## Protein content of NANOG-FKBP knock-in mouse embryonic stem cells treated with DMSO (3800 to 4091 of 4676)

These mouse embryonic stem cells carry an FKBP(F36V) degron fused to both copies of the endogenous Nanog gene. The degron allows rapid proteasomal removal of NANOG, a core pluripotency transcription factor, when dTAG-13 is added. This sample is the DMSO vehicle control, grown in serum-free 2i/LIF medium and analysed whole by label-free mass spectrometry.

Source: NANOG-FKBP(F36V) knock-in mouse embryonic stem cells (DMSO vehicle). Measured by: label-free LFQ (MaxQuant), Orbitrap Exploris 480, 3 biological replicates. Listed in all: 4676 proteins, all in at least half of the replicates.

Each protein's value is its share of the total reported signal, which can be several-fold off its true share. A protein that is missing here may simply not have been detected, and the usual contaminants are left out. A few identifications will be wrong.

{"gene_name": "Klhl22", "description": "Kelch-like protein 22", "abundance (ppm)": 19}
{"gene_name": "Ctps2", "description": "CTP synthase 2", "abundance (ppm)": 19}
{"gene_name": "Wdr55", "description": "WD repeat-containing protein 55", "abundance (ppm)": 19}
{"gene_name": "Trappc5", "description": "Trafficking protein particle complex subunit 5", "abundance (ppm)": 19}
{"gene_name": "Nsun4", "description": "5-cytosine rRNA methyltransferase NSUN4", "abundance (ppm)": 19}
{"gene_name": "Prpf18", "description": "Pre-mRNA-splicing factor 18", "abundance (ppm)": 19}
{"gene_name": "Coa6", "description": "Cytochrome c oxidase assembly factor 6 homolog", "abundance (ppm)": 19}
{"gene_name": "Ovca2", "description": "Esterase OVCA2", "abundance (ppm)": 19}
{"gene_name": "Ppp6r1", "description": "Serine/threonine-protein phosphatase 6 regulatory subunit 1", "abundance (ppm)": 19}
{"gene_name": "Ap3s1", "description": "AP-3 complex subunit sigma-1", "abundance (ppm)": 19}
{"gene_name": "Elmo1", "description": "Engulfment and cell motility protein 1", "abundance (ppm)": 19}
{"gene_name": "Cc2d1a", "description": "Coiled-coil and C2 domain-containing protein 1A", "abundance (ppm)": 19}
{"gene_name": "Emc10", "description": "ER membrane protein complex subunit 10", "abundance (ppm)": 19}
{"gene_name": "Tpd52l1", "description": "Tumor protein D53", "abundance (ppm)": 19}
{"gene_name": "Klf13", "description": "Krueppel-like factor 13", "abundance (ppm)": 19}
{"gene_name": "Sinhcaf", "description": "SIN3-HDAC complex-associated factor", "abundance (ppm)": 19}
{"gene_name": "Sipa1l2", "description": "Signal-induced proliferation-associated 1-like protein 2", "abundance (ppm)": 19}
{"gene_name": "Parl", "description": "Presenilin-associated rhomboid-like protein, mitochondrial", "abundance (ppm)": 19}
{"gene_name": "Baiap2", "description": "BAR/IMD domain-containing adapter protein 2", "abundance (ppm)": 19}
{"gene_name": "Hp1bp3", "description": "Heterochromatin protein 1-binding protein 3", "abundance (ppm)": 19}
{"gene_name": "Cbfa2t2", "description": "Protein CBFA2T2", "abundance (ppm)": 19}
{"gene_name": "Abraxas2", "description": "BRISC complex subunit Abraxas 2", "abundance (ppm)": 19}
{"gene_name": "Ahsa2", "description": "Activator of 90 kDa heat shock protein ATPase homolog 2", "abundance (ppm)": 19}
{"gene_name": "Cybc1", "description": "Cytochrome b-245 chaperone 1", "abundance (ppm)": 19}
{"gene_name": "Gpalpp1", "description": "GPALPP motifs-containing protein 1", "abundance (ppm)": 19}
{"gene_name": "Taco1", "description": "Translational activator of cytochrome c oxidase 1", "abundance (ppm)": 19}
{"gene_name": "Nek9", "description": "Serine/threonine-protein kinase Nek9", "abundance (ppm)": 19}
{"gene_name": "Ino80", "description": "Chromatin-remodeling ATPase INO80", "abundance (ppm)": 19}
{"gene_name": "Cdca7", "description": "Cell division cycle-associated protein 7", "abundance (ppm)": 19}
{"gene_name": "Cyth2", "description": "Cytohesin-2", "abundance (ppm)": 19}
{"gene_name": "Lrch2", "description": "Leucine-rich repeat and calponin homology domain-containing protein 2", "abundance (ppm)": 19}
{"gene_name": "Epcam", "description": "Epithelial cell adhesion molecule", "abundance (ppm)": 19}
{"gene_name": "Rnf10", "description": "E3 ubiquitin-protein ligase RNF10", "abundance (ppm)": 19}
{"gene_name": "Atf7ip", "description": "Activating transcription factor 7-interacting protein 1", "abundance (ppm)": 19}
{"gene_name": "Clgn", "description": "Calmegin", "abundance (ppm)": 19}
{"gene_name": "Vipas39", "description": "Spermatogenesis-defective protein 39 homolog", "abundance (ppm)": 19}
{"gene_name": "Nadk", "description": "NAD kinase", "abundance (ppm)": 19}
{"gene_name": "Emc3", "description": "ER membrane protein complex subunit 3", "abundance (ppm)": 19}
{"gene_name": "Dennd6a", "description": "Protein DENND6A", "abundance (ppm)": 19}
{"gene_name": "Ddx31", "description": "ATP-dependent DNA helicase DDX31", "abundance (ppm)": 18}
{"gene_name": "Mgat2", "description": "Alpha-1,6-mannosyl-glycoprotein 2-beta-N-acetylglucosaminyltransferase", "abundance (ppm)": 18}
{"gene_name": "Pik3r1", "description": "Phosphatidylinositol 3-kinase regulatory subunit alpha", "abundance (ppm)": 18}
{"gene_name": "Cemip2", "description": "Cell surface hyaluronidase", "abundance (ppm)": 18}
{"gene_name": "Trim27", "description": "Zinc finger protein RFP", "abundance (ppm)": 18}
{"gene_name": "Epc2", "description": "Enhancer of polycomb homolog 2", "abundance (ppm)": 18}
{"gene_name": "Dph7", "description": "Diphthine methyltransferase", "abundance (ppm)": 18}
{"gene_name": "Timm17b", "description": "Mitochondrial import inner membrane translocase subunit Tim17-B", "abundance (ppm)": 18}
{"gene_name": "Nkap/Nkapl", "description": "NF-kappa-B-activating protein", "abundance (ppm)": 18}
{"gene_name": "Foxk2", "description": "Forkhead box protein K2", "abundance (ppm)": 18}
{"gene_name": "Dctn5", "description": "Dynactin subunit 5", "abundance (ppm)": 18}
{"gene_name": "Med22", "description": "Mediator of RNA polymerase II transcription subunit 22", "abundance (ppm)": 18}
{"gene_name": "Cul7", "description": "Cullin-7", "abundance (ppm)": 18}
{"gene_name": "Ipo8", "description": "Importin-8", "abundance (ppm)": 18}
{"gene_name": "Ndufaf5", "description": "Arginine-hydroxylase NDUFAF5, mitochondrial", "abundance (ppm)": 18}
{"gene_name": "Ntmt1", "description": "N-terminal Xaa-Pro-Lys N-methyltransferase 1", "abundance (ppm)": 18}
{"gene_name": "Gsk3a", "description": "Glycogen synthase kinase-3 alpha", "abundance (ppm)": 18}
{"gene_name": "Rnf138", "description": "E3 ubiquitin-protein ligase RNF138", "abundance (ppm)": 18}
{"gene_name": "Cdt1", "description": "DNA replication factor Cdt1", "abundance (ppm)": 18}
{"gene_name": "Wdr11", "description": "WD repeat-containing protein 11", "abundance (ppm)": 18}
{"gene_name": "Zranb3", "description": "DNA annealing helicase and endonuclease ZRANB3", "abundance (ppm)": 18}
{"gene_name": "Prkdc", "description": "DNA-dependent protein kinase catalytic subunit", "abundance (ppm)": 18}
{"gene_name": "Yju2", "description": "Splicing factor YJU2", "abundance (ppm)": 18}
{"gene_name": "Gpc4", "description": "Glypican-4", "abundance (ppm)": 18}
{"gene_name": "Vps51", "description": "Vacuolar protein sorting-associated protein 51 homolog", "abundance (ppm)": 18}
{"gene_name": "Dlg3", "description": "Disks large homolog 3", "abundance (ppm)": 18}
{"gene_name": "Ttk", "description": "Dual specificity protein kinase TTK", "abundance (ppm)": 18}
{"gene_name": "Cbx7", "description": "Chromobox protein homolog 7", "abundance (ppm)": 18}
{"gene_name": "Atp2a3", "description": "Sarcoplasmic/endoplasmic reticulum calcium ATPase 3", "abundance (ppm)": 18}
{"gene_name": "Gga3", "description": "ADP-ribosylation factor-binding protein GGA3", "abundance (ppm)": 18}
{"gene_name": "Rmnd5a", "description": "E3 ubiquitin-protein ligase RMND5A", "abundance (ppm)": 18}
{"gene_name": "Bckdk", "description": "Branched-chain alpha-ketoacid dehydrogenase kinase", "abundance (ppm)": 18}
{"gene_name": "Nradd", "description": "Death domain-containing membrane protein NRADD", "abundance (ppm)": 18}
{"gene_name": "Tmx1", "description": "Thioredoxin-related transmembrane protein 1", "abundance (ppm)": 18}
{"gene_name": "Nt5dc1", "description": "5'-nucleotidase domain-containing protein 1", "abundance (ppm)": 18}
{"gene_name": "Hes1", "description": "Transcription factor HES-1", "abundance (ppm)": 18}
{"gene_name": "Bnip3l", "description": "BCL2/adenovirus E1B 19 kDa protein-interacting protein 3-like", "abundance (ppm)": 18}
{"gene_name": "Csnk1g1/Csnk1g2/Csnk1g3", "description": "Casein kinase I isoform gamma-1", "abundance (ppm)": 18}
{"gene_name": "Epn1", "description": "Epsin-1", "abundance (ppm)": 18}
{"gene_name": "Flcn", "description": "Folliculin", "abundance (ppm)": 18}
{"gene_name": "Acad8", "description": "Isobutyryl-CoA dehydrogenase, mitochondrial", "abundance (ppm)": 18}
{"gene_name": "Aptx", "description": "Aprataxin", "abundance (ppm)": 18}
{"gene_name": "L2hgdh", "description": "L-2-hydroxyglutarate dehydrogenase, mitochondrial", "abundance (ppm)": 18}
{"gene_name": "Saal1", "description": "Protein SAAL1", "abundance (ppm)": 18}
{"gene_name": "Cep85", "description": "Centrosomal protein of 85 kDa", "abundance (ppm)": 18}
{"gene_name": "Rufy3", "description": "Protein RUFY3", "abundance (ppm)": 18}
{"gene_name": "Mmtag2", "description": "Multiple myeloma tumor-associated protein 2 homolog", "abundance (ppm)": 18}
{"gene_name": "Q5XFZ0", "description": "UPF0711 protein C18orf21 homolog", "abundance (ppm)": 18}
{"gene_name": "Gltp", "description": "Glycolipid transfer protein", "abundance (ppm)": 18}
{"gene_name": "Anapc11", "description": "Anaphase-promoting complex subunit 11", "abundance (ppm)": 18}
{"gene_name": "Palld", "description": "Palladin", "abundance (ppm)": 18}
{"gene_name": "Vps33b", "description": "Vacuolar protein sorting-associated protein 33B", "abundance (ppm)": 18}
{"gene_name": "Selenos", "description": "Selenoprotein S", "abundance (ppm)": 18}
{"gene_name": "Ibtk", "description": "Inhibitor of Bruton tyrosine kinase", "abundance (ppm)": 18}
{"gene_name": "Slfn8", "description": "Schlafen family member 8", "abundance (ppm)": 18}
{"gene_name": "Trip6", "description": "Thyroid receptor-interacting protein 6", "abundance (ppm)": 18}
{"gene_name": "Kmt2d", "description": "Histone-lysine N-methyltransferase 2D", "abundance (ppm)": 18}
{"gene_name": "Rmdn3", "description": "Regulator of microtubule dynamics protein 3", "abundance (ppm)": 18}
{"gene_name": "Zscan21", "description": "Zinc finger and SCAN domain-containing protein 21", "abundance (ppm)": 18}
{"gene_name": "Sulf2", "description": "Extracellular sulfatase Sulf-2", "abundance (ppm)": 18}
{"gene_name": "Tmed5", "description": "Transmembrane emp24 domain-containing protein 5", "abundance (ppm)": 18}
{"gene_name": "Dctn3", "description": "Dynactin subunit 3", "abundance (ppm)": 18}
{"gene_name": "Ulk1", "description": "Serine/threonine-protein kinase ULK1", "abundance (ppm)": 18}
{"gene_name": "Prkcd", "description": "Protein kinase C delta type", "abundance (ppm)": 18}
{"gene_name": "Tatdn1", "description": "Deoxyribonuclease TATDN1", "abundance (ppm)": 18}
{"gene_name": "Ndufaf2", "description": "NADH dehydrogenase [ubiquinone] 1 alpha subcomplex assembly factor 2", "abundance (ppm)": 18}
{"gene_name": "Haus3", "description": "HAUS augmin-like complex subunit 3", "abundance (ppm)": 17}
{"gene_name": "Nbn", "description": "Nibrin", "abundance (ppm)": 17}
{"gene_name": "Mbtd1", "description": "MBT domain-containing protein 1", "abundance (ppm)": 17}
{"gene_name": "Bard1", "description": "BRCA1-associated RING domain protein 1", "abundance (ppm)": 17}
{"gene_name": "Ube2f", "description": "NEDD8-conjugating enzyme UBE2F", "abundance (ppm)": 17}
{"gene_name": "Grk6", "description": "G protein-coupled receptor kinase 6", "abundance (ppm)": 17}
{"gene_name": "Gli2", "description": "Zinc finger protein GLI2", "abundance (ppm)": 17}
{"gene_name": "Ncapd3", "description": "Condensin-2 complex subunit D3", "abundance (ppm)": 17}
{"gene_name": "Lias", "description": "Lipoyl synthase, mitochondrial", "abundance (ppm)": 17}
{"gene_name": "Nufip1", "description": "FMR1-interacting protein NUFIP1", "abundance (ppm)": 17}
{"gene_name": "Adam17", "description": "Disintegrin and metalloproteinase domain-containing protein 17", "abundance (ppm)": 17}
{"gene_name": "Xpc", "description": "DNA repair protein complementing XP-C cells homolog", "abundance (ppm)": 17}
{"gene_name": "Lamb1", "description": "Laminin subunit beta-1", "abundance (ppm)": 17}
{"gene_name": "Med15", "description": "Mediator of RNA polymerase II transcription subunit 15", "abundance (ppm)": 17}
{"gene_name": "Syap1", "description": "Synapse-associated protein 1", "abundance (ppm)": 17}
{"gene_name": "Pikfyve", "description": "1-phosphatidylinositol 3-phosphate 5-kinase", "abundance (ppm)": 17}
{"gene_name": "Gdpgp1", "description": "GDP-D-glucose phosphorylase 1", "abundance (ppm)": 17}
{"gene_name": "Man1b1", "description": "Endoplasmic reticulum mannosyl-oligosaccharide 1,2-alpha-mannosidase", "abundance (ppm)": 17}
{"gene_name": "Clasrp", "description": "CLK4-associating serine/arginine rich protein", "abundance (ppm)": 17}
{"gene_name": "Smyd2", "description": "N-lysine methyltransferase SMYD2", "abundance (ppm)": 17}
{"gene_name": "Vkorc1l1", "description": "Vitamin K epoxide reductase complex subunit 1-like protein 1", "abundance (ppm)": 17}
{"gene_name": "Taf8", "description": "Transcription initiation factor TFIID subunit 8", "abundance (ppm)": 17}
{"gene_name": "Cyp51a1", "description": "Lanosterol 14-alpha demethylase", "abundance (ppm)": 17}
{"gene_name": "Ska3", "description": "SKA complex subunit 3", "abundance (ppm)": 17}
{"gene_name": "Kctd10", "description": "BTB/POZ domain-containing adapter for CUL3-mediated RhoA degradation protein 3", "abundance (ppm)": 17}
{"gene_name": "Fignl1", "description": "Fidgetin-like protein 1", "abundance (ppm)": 17}
{"gene_name": "Ptpn12", "description": "Tyrosine-protein phosphatase non-receptor type 12", "abundance (ppm)": 17}
{"gene_name": "Smg9", "description": "Nonsense-mediated mRNA decay factor SMG9", "abundance (ppm)": 17}
{"gene_name": "Fam91a1", "description": "Protein FAM91A1", "abundance (ppm)": 17}
{"gene_name": "Katna1", "description": "Katanin p60 ATPase-containing subunit A1", "abundance (ppm)": 17}
{"gene_name": "Evi5", "description": "Ecotropic viral integration site 5 protein", "abundance (ppm)": 17}
{"gene_name": "Ccdc160", "description": "Coiled-coil domain-containing protein 160", "abundance (ppm)": 17}
{"gene_name": "Erlin1", "description": "Erlin-1", "abundance (ppm)": 17}
{"gene_name": "Ercc2", "description": "General transcription and DNA repair factor IIH helicase subunit XPD", "abundance (ppm)": 17}
{"gene_name": "Npepl1", "description": "Probable aminopeptidase NPEPL1", "abundance (ppm)": 17}
{"gene_name": "Acad11", "description": "Acyl-CoA dehydrogenase family member 11", "abundance (ppm)": 17}
{"gene_name": "Ncor2", "description": "Nuclear receptor corepressor 2", "abundance (ppm)": 17}
{"gene_name": "Coprs", "description": "Coordinator of PRMT5 and differentiation stimulator", "abundance (ppm)": 17}
{"gene_name": "Cert1", "description": "Ceramide transfer protein", "abundance (ppm)": 17}
{"gene_name": "Maea", "description": "E3 ubiquitin-protein transferase MAEA", "abundance (ppm)": 17}
{"gene_name": "Resf1", "description": "Retroelement silencing factor 1", "abundance (ppm)": 17}
{"gene_name": "Plekhg3", "description": "Pleckstrin homology domain-containing family G member 3", "abundance (ppm)": 17}
{"gene_name": "Bub1", "description": "Mitotic checkpoint serine/threonine-protein kinase BUB1", "abundance (ppm)": 17}
{"gene_name": "Hmces", "description": "Abasic site processing protein HMCES", "abundance (ppm)": 17}
{"gene_name": "Tbc1d24", "description": "TBC1 domain family member 24", "abundance (ppm)": 17}
{"gene_name": "Mastl", "description": "Serine/threonine-protein kinase greatwall", "abundance (ppm)": 17}
{"gene_name": "Mrpl24", "description": "Large ribosomal subunit protein uL24m", "abundance (ppm)": 17}
{"gene_name": "Rest", "description": "RE1-silencing transcription factor", "abundance (ppm)": 17}
{"gene_name": "Actr5", "description": "Actin-related protein 5", "abundance (ppm)": 17}
{"gene_name": "Tfdp1", "description": "Transcription factor Dp-1", "abundance (ppm)": 17}
{"gene_name": "Gtsf1l", "description": "Gametocyte-specific factor 1-like", "abundance (ppm)": 17}
{"gene_name": "Nde1", "description": "Nuclear distribution protein nudE homolog 1", "abundance (ppm)": 17}
{"gene_name": "Pnpla6", "description": "Patatin-like phospholipase domain-containing protein 6", "abundance (ppm)": 17}
{"gene_name": "Gon4l", "description": "GON-4-like protein", "abundance (ppm)": 17}
{"gene_name": "Polr3b", "description": "DNA-directed RNA polymerase III subunit RPC2", "abundance (ppm)": 17}
{"gene_name": "Fkbp6", "description": "Inactive peptidyl-prolyl cis-trans isomerase FKBP6", "abundance (ppm)": 17}
{"gene_name": "Kif1b", "description": "Kinesin-like protein KIF1B", "abundance (ppm)": 17}
{"gene_name": "Dgcr8", "description": "Microprocessor complex subunit DGCR8", "abundance (ppm)": 17}
{"gene_name": "Gys1", "description": "Glycogen [starch] synthase, muscle", "abundance (ppm)": 17}
{"gene_name": "Gdf3", "description": "Growth/differentiation factor 3", "abundance (ppm)": 17}
{"gene_name": "Wdr83", "description": "WD repeat domain-containing protein 83", "abundance (ppm)": 17}
{"gene_name": "Exoc5", "description": "Exocyst complex component 5", "abundance (ppm)": 17}
{"gene_name": "Nefl", "description": "Neurofilament light polypeptide", "abundance (ppm)": 17}
{"gene_name": "Slc30a1", "description": "Proton-coupled zinc antiporter SLC30A1", "abundance (ppm)": 17}
{"gene_name": "Sfxn3", "description": "Sideroflexin-3", "abundance (ppm)": 17}
{"gene_name": "Ethe1", "description": "Persulfide dioxygenase ETHE1, mitochondrial", "abundance (ppm)": 17}
{"gene_name": "Dcxr", "description": "L-xylulose reductase", "abundance (ppm)": 17}
{"gene_name": "Asrgl1", "description": "Isoaspartyl peptidase/L-asparaginase", "abundance (ppm)": 17}
{"gene_name": "Uap1", "description": "UDP-N-acetylhexosamine pyrophosphorylase", "abundance (ppm)": 17}
{"gene_name": "Mrrf", "description": "Ribosome-recycling factor, mitochondrial", "abundance (ppm)": 17}
{"gene_name": "Sephs2", "description": "Selenide, water dikinase 2", "abundance (ppm)": 17}
{"gene_name": "Cog2", "description": "Conserved oligomeric Golgi complex subunit 2", "abundance (ppm)": 17}
{"gene_name": "Cnot4", "description": "CCR4-NOT transcription complex subunit 4", "abundance (ppm)": 17}
{"gene_name": "Cenpp", "description": "Centromere protein P", "abundance (ppm)": 17}
{"gene_name": "Ago1/Ago3", "description": "Protein argonaute-1", "abundance (ppm)": 17}
{"gene_name": "Tonsl", "description": "Tonsoku-like protein", "abundance (ppm)": 17}
{"gene_name": "Apbb2", "description": "Amyloid beta precursor protein binding family B member 2", "abundance (ppm)": 17}
{"gene_name": "Trmt1l", "description": "tRNA (guanine(27)-N(2))-dimethyltransferase", "abundance (ppm)": 17}
{"gene_name": "Pofut2", "description": "GDP-fucose protein O-fucosyltransferase 2", "abundance (ppm)": 17}
{"gene_name": "Gatb", "description": "Glutamyl-tRNA(Gln) amidotransferase subunit B, mitochondrial", "abundance (ppm)": 17}
{"gene_name": "Slc27a4", "description": "Long-chain fatty acid transport protein 4", "abundance (ppm)": 17}
{"gene_name": "Gtf2h4", "description": "General transcription factor IIH subunit 4", "abundance (ppm)": 17}
{"gene_name": "Eif4enif1", "description": "Eukaryotic translation initiation factor 4E transporter", "abundance (ppm)": 16}
{"gene_name": "Iscu", "description": "Iron-sulfur cluster assembly enzyme ISCU", "abundance (ppm)": 16}
{"gene_name": "Snx30", "description": "Sorting nexin-30", "abundance (ppm)": 16}
{"gene_name": "Znf24", "description": "Zinc finger protein 24", "abundance (ppm)": 16}
{"gene_name": "Ppp1r12c", "description": "Protein phosphatase 1 regulatory subunit 12C", "abundance (ppm)": 16}
{"gene_name": "Rpia", "description": "Ribose-5-phosphate isomerase", "abundance (ppm)": 16}
{"gene_name": "Pi4kb", "description": "Phosphatidylinositol 4-kinase beta", "abundance (ppm)": 16}
{"gene_name": "Cog3", "description": "Conserved oligomeric Golgi complex subunit 3", "abundance (ppm)": 16}
{"gene_name": "Nkrf", "description": "NF-kappa-B-repressing factor", "abundance (ppm)": 16}
{"gene_name": "Cog8", "description": "Conserved oligomeric Golgi complex subunit 8", "abundance (ppm)": 16}
{"gene_name": "Tmem120a", "description": "Transmembrane protein 120A", "abundance (ppm)": 16}
{"gene_name": "Slain2", "description": "SLAIN motif-containing protein 2", "abundance (ppm)": 16}
{"gene_name": "Znf740", "description": "Zinc finger protein 740", "abundance (ppm)": 16}
{"gene_name": "Hikeshi", "description": "Protein Hikeshi", "abundance (ppm)": 16}
{"gene_name": "Fbxl19", "description": "F-box/LRR-repeat protein 19", "abundance (ppm)": 16}
{"gene_name": "Otud5", "description": "OTU domain-containing protein 5", "abundance (ppm)": 16}
{"gene_name": "Cask", "description": "Peripheral plasma membrane protein CASK", "abundance (ppm)": 16}
{"gene_name": "Arl6", "description": "ADP-ribosylation factor-like protein 6", "abundance (ppm)": 16}
{"gene_name": "Pi4ka", "description": "Phosphatidylinositol 4-kinase alpha", "abundance (ppm)": 16}
{"gene_name": "Tbc1d31", "description": "TBC1 domain family member 31", "abundance (ppm)": 16}
{"gene_name": "Rchy1", "description": "RING finger and CHY zinc finger domain-containing protein 1", "abundance (ppm)": 16}
{"gene_name": "Mapk7", "description": "Mitogen-activated protein kinase 7", "abundance (ppm)": 16}
{"gene_name": "Rsbn1", "description": "Lysine-specific demethylase 9", "abundance (ppm)": 16}
{"gene_name": "Chd1l", "description": "Chromodomain-helicase-DNA-binding protein 1-like", "abundance (ppm)": 16}
{"gene_name": "Heatr5b", "description": "HEAT repeat-containing protein 5B", "abundance (ppm)": 16}
{"gene_name": "Mon2", "description": "Protein MON2 homolog", "abundance (ppm)": 16}
{"gene_name": "Mthfr", "description": "Methylenetetrahydrofolate reductase (NADPH)", "abundance (ppm)": 16}
{"gene_name": "Tbcel", "description": "Tubulin-specific chaperone cofactor E-like protein", "abundance (ppm)": 16}
{"gene_name": "Agap3", "description": "Arf-GAP with GTPase, ANK repeat and PH domain-containing protein 3", "abundance (ppm)": 16}
{"gene_name": "Taf5l", "description": "TAF5-like RNA polymerase II p300/CBP-associated factor-associated factor 65 kDa subunit 5L", "abundance (ppm)": 16}
{"gene_name": "Cactin", "description": "Splicing factor Cactin", "abundance (ppm)": 16}
{"gene_name": "Mecp2", "description": "Methyl-CpG-binding protein 2", "abundance (ppm)": 16}
{"gene_name": "Csnk1e", "description": "Casein kinase I isoform epsilon", "abundance (ppm)": 16}
{"gene_name": "Gpbp1", "description": "Vasculin", "abundance (ppm)": 16}
{"gene_name": "Slc27a3", "description": "Long-chain fatty acid transport protein 3", "abundance (ppm)": 16}
{"gene_name": "Sipa1l3", "description": "Signal-induced proliferation-associated 1-like protein 3", "abundance (ppm)": 16}
{"gene_name": "Ddx11", "description": "ATP-dependent DNA helicase DDX11", "abundance (ppm)": 16}
{"gene_name": "Foxj3", "description": "Forkhead box protein J3", "abundance (ppm)": 16}
{"gene_name": "Znf687", "description": "Zinc finger protein 687", "abundance (ppm)": 16}
{"gene_name": "Anapc2", "description": "Anaphase-promoting complex subunit 2", "abundance (ppm)": 16}
{"gene_name": "Brca2", "description": "Breast cancer type 2 susceptibility protein homolog", "abundance (ppm)": 16}
{"gene_name": "Ogfod3", "description": "2-oxoglutarate and iron-dependent oxygenase domain-containing protein 3", "abundance (ppm)": 16}
{"gene_name": "Alg11", "description": "GDP-Man:Man(3)GlcNAc(2)-PP-Dol alpha-1,2-mannosyltransferase", "abundance (ppm)": 16}
{"gene_name": "Znf518b", "description": "Zinc finger protein 518B", "abundance (ppm)": 16}
{"gene_name": "Pdpk1", "description": "3-phosphoinositide-dependent protein kinase 1", "abundance (ppm)": 16}
{"gene_name": "Mark3", "description": "MAP/microtubule affinity-regulating kinase 3", "abundance (ppm)": 16}
{"gene_name": "Apaf1", "description": "Apoptotic protease-activating factor 1", "abundance (ppm)": 16}
{"gene_name": "Xpo6", "description": "Exportin-6", "abundance (ppm)": 16}
{"gene_name": "Jmjd6", "description": "Bifunctional arginine demethylase and lysyl-hydroxylase JMJD6", "abundance (ppm)": 16}
{"gene_name": "Cdk13", "description": "Cyclin-dependent kinase 13", "abundance (ppm)": 16}
{"gene_name": "Dsn1", "description": "Kinetochore-associated protein DSN1 homolog", "abundance (ppm)": 16}
{"gene_name": "Phf8", "description": "Histone lysine demethylase PHF8", "abundance (ppm)": 16}
{"gene_name": "Vwa5a", "description": "von Willebrand factor A domain-containing protein 5A", "abundance (ppm)": 16}
{"gene_name": "Maco1", "description": "Macoilin", "abundance (ppm)": 16}
{"gene_name": "Tssc4", "description": "U5 small nuclear ribonucleoprotein TSSC4", "abundance (ppm)": 16}
{"gene_name": "Dusp12", "description": "Dual specificity protein phosphatase 12", "abundance (ppm)": 16}
{"gene_name": "Vars2", "description": "Valine--tRNA ligase, mitochondrial", "abundance (ppm)": 16}
{"gene_name": "Tbk1", "description": "Serine/threonine-protein kinase TBK1", "abundance (ppm)": 16}
{"gene_name": "Med23", "description": "Mediator of RNA polymerase II transcription subunit 23", "abundance (ppm)": 16}
{"gene_name": "Kdm6a", "description": "Lysine-specific demethylase 6A", "abundance (ppm)": 16}
{"gene_name": "Rasa4", "description": "Ras GTPase-activating protein 4", "abundance (ppm)": 16}
{"gene_name": "Lpp", "description": "Lipoma-preferred partner homolog", "abundance (ppm)": 16}
{"gene_name": "Ttf1", "description": "Transcription termination factor 1", "abundance (ppm)": 16}
{"gene_name": "Ccdc59", "description": "Thyroid transcription factor 1-associated protein 26", "abundance (ppm)": 16}
{"gene_name": "Mrpl57", "description": "Large ribosomal subunit protein mL63", "abundance (ppm)": 16}
{"gene_name": "Znf451", "description": "E3 SUMO-protein ligase ZNF451", "abundance (ppm)": 16}
{"gene_name": "Trappc4", "description": "Trafficking protein particle complex subunit 4", "abundance (ppm)": 16}
{"gene_name": "Dazl", "description": "Deleted in azoospermia-like", "abundance (ppm)": 16}
{"gene_name": "Ccdc51", "description": "Mitochondrial potassium channel", "abundance (ppm)": 16}
{"gene_name": "Rab23", "description": "Ras-related protein Rab-23", "abundance (ppm)": 16}
{"gene_name": "Dna2", "description": "DNA replication ATP-dependent helicase/nuclease DNA2", "abundance (ppm)": 16}
{"gene_name": "Taf1c", "description": "TATA box-binding protein-associated factor RNA polymerase I subunit C", "abundance (ppm)": 16}
{"gene_name": "Rictor", "description": "Rapamycin-insensitive companion of mTOR", "abundance (ppm)": 16}
{"gene_name": "Abcb10", "description": "ATP-binding cassette sub-family B member 10, mitochondrial", "abundance (ppm)": 15}
{"gene_name": "Manba", "description": "Beta-mannosidase", "abundance (ppm)": 15}
{"gene_name": "Znf326", "description": "DBIRD complex subunit ZNF326", "abundance (ppm)": 15}
{"gene_name": "Bag4", "description": "BAG family molecular chaperone regulator 4", "abundance (ppm)": 15}
{"gene_name": "Csad", "description": "Cysteine sulfinic acid decarboxylase", "abundance (ppm)": 15}
{"gene_name": "Rras", "description": "Ras-related protein R-Ras", "abundance (ppm)": 15}
{"gene_name": "Pcyt1b", "description": "Choline-phosphate cytidylyltransferase B", "abundance (ppm)": 15}
{"gene_name": "Lsm14b", "description": "Protein LSM14 homolog B", "abundance (ppm)": 15}
{"gene_name": "Dcun1d3", "description": "DCN1-like protein 3", "abundance (ppm)": 15}
{"gene_name": "Vma22", "description": "Vacuolar ATPase assembly protein VMA22", "abundance (ppm)": 15}
{"gene_name": "Deptor", "description": "DEP domain-containing mTOR-interacting protein", "abundance (ppm)": 15}
{"gene_name": "Vhl", "description": "von Hippel-Lindau disease tumor suppressor", "abundance (ppm)": 15}
{"gene_name": "Gkap1", "description": "G kinase-anchoring protein 1", "abundance (ppm)": 15}
{"gene_name": "Dph6", "description": "Diphthine--ammonia ligase", "abundance (ppm)": 15}
{"gene_name": "Shcbp1", "description": "SHC SH2 domain-binding protein 1", "abundance (ppm)": 15}
{"gene_name": "Naga", "description": "Alpha-N-acetylgalactosaminidase", "abundance (ppm)": 15}
{"gene_name": "Usp34", "description": "Ubiquitin carboxyl-terminal hydrolase 34", "abundance (ppm)": 15}
{"gene_name": "Slfn9", "description": "Schlafen family member 9", "abundance (ppm)": 15}
{"gene_name": "Ocrl", "description": "Inositol polyphosphate 5-phosphatase OCRL", "abundance (ppm)": 15}
{"gene_name": "Ranbp9", "description": "Ran-binding protein 9", "abundance (ppm)": 15}
{"gene_name": "Epb41l5", "description": "Band 4.1-like protein 5", "abundance (ppm)": 15}
{"gene_name": "Mrpl32", "description": "Large ribosomal subunit protein bL32m", "abundance (ppm)": 15}
{"gene_name": "Brwd1", "description": "Bromodomain and WD repeat-containing protein 1", "abundance (ppm)": 15}
{"gene_name": "Aurka", "description": "Aurora kinase A", "abundance (ppm)": 15}
{"gene_name": "Keap1", "description": "Kelch-like ECH-associated protein 1", "abundance (ppm)": 15}
{"gene_name": "Chtf8", "description": "Chromosome transmission fidelity protein 8 homolog", "abundance (ppm)": 15}
{"gene_name": "Fbxw11", "description": "F-box/WD repeat-containing protein 11", "abundance (ppm)": 15}
{"gene_name": "Tent4b", "description": "Terminal nucleotidyltransferase 4B", "abundance (ppm)": 15}
{"gene_name": "Map4k3", "description": "Mitogen-activated protein kinase kinase kinase kinase 3", "abundance (ppm)": 15}
{"gene_name": "Epm2aip1", "description": "EPM2A-interacting protein 1", "abundance (ppm)": 15}
{"gene_name": "Mcts2", "description": "Malignant T-cell-amplified sequence 2", "abundance (ppm)": 15}
{"gene_name": "Tnrc6b", "description": "Trinucleotide repeat-containing gene 6B protein", "abundance (ppm)": 15}